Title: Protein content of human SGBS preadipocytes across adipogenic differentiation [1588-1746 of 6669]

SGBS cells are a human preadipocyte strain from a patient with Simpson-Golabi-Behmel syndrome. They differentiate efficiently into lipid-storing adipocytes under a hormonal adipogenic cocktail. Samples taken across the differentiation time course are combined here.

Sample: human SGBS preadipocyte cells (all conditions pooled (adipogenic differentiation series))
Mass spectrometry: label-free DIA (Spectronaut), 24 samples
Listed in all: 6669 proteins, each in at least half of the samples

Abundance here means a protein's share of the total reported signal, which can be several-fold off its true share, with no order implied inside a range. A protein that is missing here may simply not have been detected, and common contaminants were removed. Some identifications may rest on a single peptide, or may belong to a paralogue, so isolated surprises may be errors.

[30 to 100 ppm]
{"symbol": "ABI1", "protein_id": "Q8IZP0", "protein": "Abl interactor 1"}
{"symbol": "ACSL3", "protein_id": "O95573", "protein": "Fatty acid CoA ligase Acsl3"}
{"symbol": "ACTL6A", "protein_id": "O96019", "protein": "Actin-like protein 6A"}
{"symbol": "ALDH1A3", "protein_id": "P47895", "protein": "Retinaldehyde dehydrogenase 3"}
{"symbol": "AP1M1", "protein_id": "Q9BXS5", "protein": "AP-1 complex subunit mu-1"}
{"symbol": "APEH", "protein_id": "P13798", "protein": "Acylamino-acid-releasing enzyme"}
{"symbol": "ARL8B", "protein_id": "Q9NVJ2", "protein": "ADP-ribosylation factor-like protein 8B"}
{"symbol": "ASL", "protein_id": "P04424", "protein": "Argininosuccinate lyase"}
{"symbol": "BTF3", "protein_id": "P20290", "protein": "Transcription factor BTF3"}
{"symbol": "C11orf98", "protein_id": "E9PRG8", "protein": "Uncharacterized protein C11orf98"}
{"symbol": "CAB39", "protein_id": "Q9Y376", "protein": "Calcium-binding protein 39"}
{"symbol": "CALB2", "protein_id": "P22676", "protein": "Calretinin"}
{"symbol": "CARM1", "protein_id": "Q86X55", "protein": "Histone-arginine methyltransferase CARM1"}
{"symbol": "CATSPERG", "protein_id": "Q6ZRH7", "protein": "Cation channel sperm-associated auxiliary subunit gamma"}
{"symbol": "CCAR2", "protein_id": "Q8N163", "protein": "Cell cycle and apoptosis regulator protein 2"}
{"symbol": "CCDC124", "protein_id": "Q96CT7", "protein": "Coiled-coil domain-containing protein 124"}
{"symbol": "CCDC50", "protein_id": "Q8IVM0", "protein": "Coiled-coil domain-containing protein 50"}
{"symbol": "CDK11B", "protein_id": "P21127", "protein": "Cyclin-dependent kinase 11B"}
{"symbol": "CLASP2", "protein_id": "O75122", "protein": "CLIP-associating protein 2"}
{"symbol": "CLNS1A", "protein_id": "P54105", "protein": "Methylosome subunit pICln"}
{"symbol": "CLTA", "protein_id": "P09496", "protein": "Clathrin light chain A"}
{"symbol": "CNIH4", "protein_id": "Q9P003", "protein": "Protein cornichon homolog 4"}
{"symbol": "COASY", "protein_id": "Q13057", "protein": "Bifunctional coenzyme A synthase"}
{"symbol": "COL4A1", "protein_id": "P02462", "protein": "Collagen alpha-1(IV) chain"}
{"symbol": "COPS3", "protein_id": "Q9UNS2", "protein": "COP9 signalosome complex subunit 3"}
{"symbol": "COPS7A", "protein_id": "Q9UBW8", "protein": "COP9 signalosome complex subunit 7a"}
{"symbol": "CPSF1", "protein_id": "Q10570", "protein": "Cleavage and polyadenylation specificity factor subunit 1"}
{"symbol": "CTNNA1", "protein_id": "P35221", "protein": "Catenin alpha-1"}
{"symbol": "CUL2", "protein_id": "Q13617", "protein": "Cullin-2"}
{"symbol": "CUL4A", "protein_id": "Q13619", "protein": "Cullin-4A"}
{"symbol": "DAP", "protein_id": "P51397", "protein": "Death-associated protein 1"}
{"symbol": "DCTN3", "protein_id": "O75935", "protein": "Dynactin subunit 3"}
{"symbol": "DCUN1D3", "protein_id": "Q8IWE4", "protein": "DCN1-like protein 3"}
{"symbol": "DDX46", "protein_id": "A0A0C4DG89", "protein": "Isoform of Q7L014, RNA helicase"}
{"symbol": "DIABLO", "protein_id": "Q9NR28", "protein": "Diablo IAP-binding mitochondrial protein"}
{"symbol": "DNAJB11", "protein_id": "Q9UBS4", "protein": "DnaJ homolog subfamily B member 11"}
{"symbol": "DNAJC11", "protein_id": "Q9NVH1", "protein": "DnaJ homolog subfamily C member 11"}
{"symbol": "DNAJC3", "protein_id": "Q13217", "protein": "DnaJ homolog subfamily C member 3"}
{"symbol": "ECI2", "protein_id": "O75521", "protein": "Enoyl-CoA delta isomerase 2"}
{"symbol": "EDC4", "protein_id": "Q6P2E9", "protein": "Enhancer of mRNA-decapping protein 4"}
{"symbol": "EHD4", "protein_id": "Q9H223", "protein": "EH domain-containing protein 4"}
{"symbol": "EIF2B3", "protein_id": "Q9NR50", "protein": "Translation initiation factor eIF2B subunit gamma"}
{"symbol": "EIF3M", "protein_id": "Q7L2H7", "protein": "Eukaryotic translation initiation factor 3 subunit M"}
{"symbol": "EIF4G2", "protein_id": "P78344", "protein": "Eukaryotic translation initiation factor 4 gamma 2"}
{"symbol": "ENSEMBL:ENSBTAP00000024146", "protein_id": "ENSEMBL:ENSBTAP00000024146", "protein": "taurus) similar to alpha-2-macroglobulin isoform 1"}
{"symbol": "ENSG00000111780", "protein_id": "H0YIV9", "protein": "Glutamyl-tRNA(Gln) amidotransferase subunit C, mitochondrial"}
{"symbol": "FADS1", "protein_id": "O60427", "protein": "Acyl-CoA (8-3)-desaturase"}
{"symbol": "FAHD1", "protein_id": "Q6P587", "protein": "Oxaloacetate tautomerase FAHD1, mitochondrial"}
{"symbol": "FYN", "protein_id": "P06241", "protein": "Tyrosine-protein kinase Fyn"}
{"symbol": "GBF1", "protein_id": "Q92538", "protein": "Golgi-specific brefeldin A-resistance guanine nucleotide exchange factor 1"}
{"symbol": "GCLC", "protein_id": "P48506", "protein": "Glutamate--cysteine ligase catalytic subunit"}
{"symbol": "GCSH", "protein_id": "P23434", "protein": "Glycine cleavage system H protein, mitochondrial"}
{"symbol": "GHITM", "protein_id": "Q9H3K2", "protein": "Growth hormone-inducible transmembrane protein"}
{"symbol": "GMFB", "protein_id": "P60983", "protein": "Glia maturation factor beta"}
{"symbol": "GOT2", "protein_id": "P00505", "protein": "Aspartate aminotransferase, mitochondrial"}
{"symbol": "GPX1", "protein_id": "P07203", "protein": "Glutathione peroxidase 1"}
{"symbol": "GPX4", "protein_id": "P36969", "protein": "Phospholipid hydroperoxide glutathione peroxidase GPX4"}
{"symbol": "GRN", "protein_id": "P28799", "protein": "Progranulin"}
{"symbol": "GSR", "protein_id": "P00390", "protein": "Glutathione reductase, mitochondrial"}
{"symbol": "GSS", "protein_id": "P48637", "protein": "Glutathione synthetase"}
{"symbol": "GSTT1", "protein_id": "P30711", "protein": "Glutathione S-transferase theta-1"}
{"symbol": "H2AX", "protein_id": "P16104", "protein": "Histone H2AX"}
{"symbol": "HACD3", "protein_id": "Q9P035", "protein": "Very-long-chain (3R)-3-hydroxyacyl-CoA dehydratase 3"}
{"symbol": "HDHD5", "protein_id": "Q9BXW7", "protein": "Haloacid dehalogenase-like hydrolase domain-containing 5"}
{"symbol": "HS1BP3", "protein_id": "Q53T59", "protein": "HCLS1-binding protein 3"}
{"symbol": "HSPA1L", "protein_id": "P34931", "protein": "Heat shock 70 kDa protein 1-like"}
{"symbol": "IGF2", "protein_id": "P01344", "protein": "Insulin-like growth factor 2"}
{"symbol": "IGF2R", "protein_id": "P11717", "protein": "Cation-independent mannose-6-phosphate receptor"}
{"symbol": "ILF2", "protein_id": "Q12905", "protein": "Interleukin enhancer-binding factor 2"}
{"symbol": "INS", "protein_id": "P01308", "protein": "Insulin"}
{"symbol": "INTS2", "protein_id": "Q9H0H0", "protein": "Integrator complex subunit 2"}
{"symbol": "IRAG2", "protein_id": "Q12912", "protein": "Inositol 1,4,5-triphosphate receptor associated 2"}
{"symbol": "KPNA6", "protein_id": "O60684", "protein": "Importin subunit alpha-7"}
{"symbol": "L3HYPDH", "protein_id": "Q96EM0", "protein": "Trans-3-hydroxy-L-proline dehydratase"}
{"symbol": "LPL", "protein_id": "P06858", "protein": "Lipoprotein lipase"}
{"symbol": "LSM12", "protein_id": "Q3MHD2", "protein": "Protein LSM12"}
{"symbol": "LSM8", "protein_id": "O95777", "protein": "U6 snRNA-associated Sm-like protein LSm8"}
{"symbol": "LYPLAL1", "protein_id": "Q5VWZ2", "protein": "Lysophospholipase-like protein 1"}
{"symbol": "MAIP1", "protein_id": "Q8WWC4", "protein": "m-AAA protease-interacting protein 1, mitochondrial"}
{"symbol": "MAP2K1", "protein_id": "Q02750", "protein": "Dual specificity mitogen-activated protein kinase kinase 1"}
{"symbol": "MCFD2", "protein_id": "Q8NI22", "protein": "Multiple coagulation factor deficiency protein 2"}
{"symbol": "MECR", "protein_id": "Q9BV79", "protein": "Enoyl-[acyl-carrier-protein] reductase, mitochondrial"}
{"symbol": "MEMO1", "protein_id": "Q9Y316", "protein": "Protein MEMO1"}
{"symbol": "MICA", "protein_id": "A0A024RCL3", "protein": "Isoform of Q29983, Ig-like domain-containing protein"}
{"symbol": "MID1IP1", "protein_id": "Q9NPA3", "protein": "Mid1-interacting protein 1"}
{"symbol": "MPC2", "protein_id": "O95563", "protein": "Mitochondrial pyruvate carrier 2"}
{"symbol": "MPI", "protein_id": "P34949", "protein": "Mannose-6-phosphate isomerase"}
{"symbol": "MRPL13", "protein_id": "Q9BYD1", "protein": "Large ribosomal subunit protein uL13m"}
{"symbol": "MRPL41", "protein_id": "Q8IXM3", "protein": "Large ribosomal subunit protein mL41"}
{"symbol": "MRPL45", "protein_id": "Q9BRJ2", "protein": "Large ribosomal subunit protein mL45"}
{"symbol": "MRPS10", "protein_id": "P82664", "protein": "Small ribosomal subunit protein uS10m"}
{"symbol": "MRPS22", "protein_id": "P82650", "protein": "Small ribosomal subunit protein mS22"}
{"symbol": "MRPS27", "protein_id": "Q92552", "protein": "Small ribosomal subunit protein mS27"}
{"symbol": "MT-ATP6", "protein_id": "P00846", "protein": "ATP synthase F(0) complex subunit a"}
{"symbol": "MTA2", "protein_id": "O94776", "protein": "Metastasis-associated protein MTA2"}
{"symbol": "NCSTN", "protein_id": "Q92542", "protein": "Nicastrin"}
{"symbol": "NDRG1", "protein_id": "Q92597", "protein": "Protein NDRG1"}
{"symbol": "NDUFAF2", "protein_id": "Q8N183", "protein": "NADH dehydrogenase [ubiquinone] 1 alpha subcomplex assembly factor 2"}
{"symbol": "NECAP2", "protein_id": "Q9NVZ3", "protein": "Adaptin ear-binding coat-associated protein 2"}
{"symbol": "NEK9", "protein_id": "Q8TD19", "protein": "Serine/threonine-protein kinase Nek9"}
{"symbol": "NOMO2", "protein_id": "Q5JPE7", "protein": "BOS complex subunit NOMO2"}
{"symbol": "NOTCH2", "protein_id": "Q04721", "protein": "Neurogenic locus notch homolog protein 2"}
{"symbol": "OSTF1", "protein_id": "Q92882", "protein": "Osteoclast-stimulating factor 1"}
{"symbol": "OVCA2", "protein_id": "Q8WZ82", "protein": "Esterase OVCA2"}
{"symbol": "OXCT1", "protein_id": "P55809", "protein": "Succinyl-CoA:3-ketoacid coenzyme A transferase 1, mitochondrial"}
{"symbol": "P3H4", "protein_id": "Q92791", "protein": "Endoplasmic reticulum protein SC65"}
{"symbol": "PANK3", "protein_id": "Q9H999", "protein": "Pantothenate kinase 3"}
{"symbol": "PCBD1", "protein_id": "P61457", "protein": "Pterin-4-alpha-carbinolamine dehydratase"}
{"symbol": "PDCD4", "protein_id": "Q53EL6", "protein": "Programmed cell death protein 4"}
{"symbol": "PDGFRB", "protein_id": "P09619", "protein": "Platelet-derived growth factor receptor beta"}
{"symbol": "PEX14", "protein_id": "O75381", "protein": "Peroxisomal membrane protein PEX14"}
{"symbol": "PGM5", "protein_id": "Q15124", "protein": "Phosphoglucomutase-like protein 5"}
{"symbol": "PICALM", "protein_id": "Q13492", "protein": "Phosphatidylinositol-binding clathrin assembly protein"}
{"symbol": "PIGK", "protein_id": "Q92643", "protein": "GPI-anchor transamidase"}
{"symbol": "PIN4", "protein_id": "Q9Y237", "protein": "Peptidyl-prolyl cis-trans isomerase NIMA-interacting 4"}
{"symbol": "PKM", "protein_id": "H3BR70", "protein": "Isoform of P14618, Pyruvate kinase"}
{"symbol": "POTEI", "protein_id": "P0CG38", "protein": "POTE ankyrin domain family member I"}
{"symbol": "PPP5C", "protein_id": "P53041", "protein": "Serine/threonine-protein phosphatase 5"}
{"symbol": "PRKCD", "protein_id": "Q05655", "protein": "Protein kinase C delta type"}
{"symbol": "PSMB3", "protein_id": "P49720", "protein": "Proteasome subunit beta type-3"}
{"symbol": "PSMC4", "protein_id": "P43686", "protein": "26S proteasome regulatory subunit 6B"}
{"symbol": "PSMD9", "protein_id": "O00233", "protein": "26S proteasome non-ATPase regulatory subunit 9"}
{"symbol": "PSME3", "protein_id": "P61289", "protein": "Proteasome activator complex subunit 3"}
{"symbol": "PTK2", "protein_id": "Q05397", "protein": "Focal adhesion kinase 1"}
{"symbol": "QKI", "protein_id": "Q96PU8", "protein": "KH domain-containing RNA-binding protein QKI"}
{"symbol": "RAB3GAP2", "protein_id": "Q9H2M9", "protein": "Rab3 GTPase-activating protein non-catalytic subunit"}
{"symbol": "RAB5B", "protein_id": "P61020", "protein": "Ras-related protein Rab-5B"}
{"symbol": "RANGAP1", "protein_id": "P46060", "protein": "Ran GTPase-activating protein 1"}
{"symbol": "RHOT1", "protein_id": "Q8IXI2", "protein": "Mitochondrial Rho GTPase 1"}
{"symbol": "RPA3", "protein_id": "P35244", "protein": "Replication protein A 14 kDa subunit"}
{"symbol": "RPL37A", "protein_id": "P61513", "protein": "Large ribosomal subunit protein eL43"}
{"symbol": "RRP9", "protein_id": "O43818", "protein": "U3 small nucleolar RNA-interacting protein 2"}
{"symbol": "SCARB1", "protein_id": "Q8WTV0", "protein": "Scavenger receptor class B member 1"}
{"symbol": "SEC16A", "protein_id": "O15027", "protein": "Protein transport protein Sec16A"}
{"symbol": "SF3A2", "protein_id": "Q15428", "protein": "Splicing factor 3A subunit 2"}
{"symbol": "SF3B1", "protein_id": "O75533", "protein": "Splicing factor 3B subunit 1"}
{"symbol": "SF3B3", "protein_id": "Q15393", "protein": "Splicing factor 3B subunit 3"}
{"symbol": "SGCB", "protein_id": "Q16585", "protein": "Beta-sarcoglycan"}
{"symbol": "SGTA", "protein_id": "O43765", "protein": "Small glutamine-rich tetratricopeptide repeat-containing protein alpha"}
{"symbol": "SKIC3", "protein_id": "Q6PGP7", "protein": "Superkiller complex protein 3"}
{"symbol": "SKIC8", "protein_id": "Q9GZS3", "protein": "Superkiller complex protein 8"}
{"symbol": "SNRNP200", "protein_id": "O75643", "protein": "U5 small nuclear ribonucleoprotein 200 kDa helicase"}
{"symbol": "SORT1", "protein_id": "Q99523", "protein": "Sortilin"}
{"symbol": "SSR3", "protein_id": "Q9UNL2", "protein": "Translocon-associated protein subunit gamma"}
{"symbol": "TBC1D13", "protein_id": "Q9NVG8", "protein": "TBC1 domain family member 13"}
{"symbol": "TICAM2/TMED7", "protein_id": "Q86XR7", "protein": "TIR domain-containing adapter molecule 2"}
{"symbol": "TIPRL", "protein_id": "O75663", "protein": "TIP41-like protein"}
{"symbol": "TMEM33", "protein_id": "P57088", "protein": "Transmembrane protein 33"}
{"symbol": "TMTC3", "protein_id": "Q6ZXV5", "protein": "Protein O-mannosyl-transferase TMTC3"}
{"symbol": "TOMM5", "protein_id": "Q8N4H5", "protein": "Mitochondrial import receptor subunit TOM5 homolog"}
{"symbol": "TRIR", "protein_id": "Q9BQ61", "protein": "Telomerase RNA component interacting RNase"}
{"symbol": "TXNRD1", "protein_id": "Q16881", "protein": "Thioredoxin reductase 1, cytoplasmic"}
{"symbol": "UBE2A", "protein_id": "P49459", "protein": "Ubiquitin-conjugating enzyme E2 A"}
{"symbol": "USP9X", "protein_id": "Q93008", "protein": "Ubiquitin carboxyl-terminal hydrolase 9X"}
{"symbol": "VPS29", "protein_id": "Q9UBQ0", "protein": "Vacuolar protein sorting-associated protein 29"}
{"symbol": "VTA1", "protein_id": "Q9NP79", "protein": "Vacuolar protein sorting-associated protein VTA1 homolog"}
{"symbol": "XPOT", "protein_id": "O43592", "protein": "Exportin-T"}
{"symbol": "YKT6", "protein_id": "O15498", "protein": "Synaptobrevin homolog YKT6"}
{"symbol": "ZW10", "protein_id": "O43264", "protein": "Centromere/kinetochore protein zw10 homolog"}